**CLTA – Clathrin light chain, Gallus gallus [Q5ZHR7]**

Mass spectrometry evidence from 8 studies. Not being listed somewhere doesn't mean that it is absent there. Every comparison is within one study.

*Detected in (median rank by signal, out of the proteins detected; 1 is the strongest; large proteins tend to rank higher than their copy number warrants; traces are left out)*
* brain | no. 190 of 6300 (1 study)
* midbrain | no. 640 of 5800 (1 study)
* skeletal muscle | no. 400 of 1000 (1 study)
* liver | no. 810 of 3300 (2 studies, 680 to 940)
* chondrogenic micromass culture | no. 1200 of 5900 (1 study)
* DT40 cells | no. 1400 of 6100 (1 study)
* bursa of Fabricius (Gallus gallus with Reticuloendotheliosis virus) | no. 1600 of 5600 (1 study)

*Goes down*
* chondrogenic micromass cultures from chicken embryonic limb bud chondroprogenitor cells; day 15 vs day 1 of chondrogenic culture: 1.8× (n=3)
* chondrogenic micromass cultures from chicken embryonic limb bud chondroprogenitor cells; day 6 vs day 1 of chondrogenic culture: 5.5× (n=3)

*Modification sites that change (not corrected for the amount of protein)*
* S167 phosphorylation (Q5ZHR7): chicken embryos (blastoderm); cold storage at 16 °C for 1 day vs fresh: 1.5× lower (n=3)
* S167 phosphorylation (Q5ZHR7): chicken embryos (blastoderm); diapause (cold storage at 16 °C for about a week) vs fresh: 1.6× lower (n=3)
* S167 phosphorylation (Q5ZHR7): chicken embryos (blastoderm); 4 h incubation at 37.8 °C vs diapause: 1.4× higher (n=3)